== PC O-42:0 ==

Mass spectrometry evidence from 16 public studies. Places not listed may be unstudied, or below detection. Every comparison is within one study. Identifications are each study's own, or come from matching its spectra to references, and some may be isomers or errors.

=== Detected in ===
- blood serum (Homo sapiens) — 4 studies
- liver (Mus musculus) — 2 studies
- blood serum (Rattus norvegicus) — 2 studies
- blood serum (Bos taurus) — 1 study
- blood plasma (Homo sapiens) — 1 study
- induced pluripotent stem cells (Homo sapiens) — 1 study
- pluripotent stem cells (Homo sapiens) — 1 study
- definitive endoderm (Homo sapiens) — 1 study
- anterior foregut endoderm (Homo sapiens) — 1 study
- lung progenitor cells (Homo sapiens) — 1 study
- ear skin (Mus musculus) — 1 study
- kidney (Mus musculus) — 1 study
- blood serum (Mus musculus) — 1 study
- blood plasma (Mus musculus) — 1 study
- blood serum (Oncorhynchus mykiss) — 1 study
- blood plasma (Rattus norvegicus) — 1 study

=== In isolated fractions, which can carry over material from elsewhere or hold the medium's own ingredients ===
- endometrial mesenchymal stem cells, culture medium (Homo sapiens) — 1 study

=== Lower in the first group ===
- plasma of mice bearing A375 human melanoma xenografts | long-chain triglyceride ketogenic diet vs control diet | 1.9-fold (n=11)
- plasma of mice bearing A375 human melanoma xenografts | LCT-MCT ketogenic diet vs control diet | 1.5-fold (n=10)
- plasma of mice bearing WM3000 human melanoma xenografts | long-chain triglyceride ketogenic diet vs control diet | 1.8-fold (n=12)